Glycine max LOC100788253 (Tubulin beta chain)

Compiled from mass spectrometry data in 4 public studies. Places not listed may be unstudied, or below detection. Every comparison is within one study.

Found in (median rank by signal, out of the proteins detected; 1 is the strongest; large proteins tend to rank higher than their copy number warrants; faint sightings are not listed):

- root	no. 650 of 5500 (1 study)
- radicle	no. 780 of 3100 (1 study)
- tempeh (microbial community with Glycine max)	no. 500 of 1100 (1 study)
- miso (microbial community with Glycine max)	no. 730 of 1200 (1 study)
- leaf	no. 1100 of 1900 (1 study)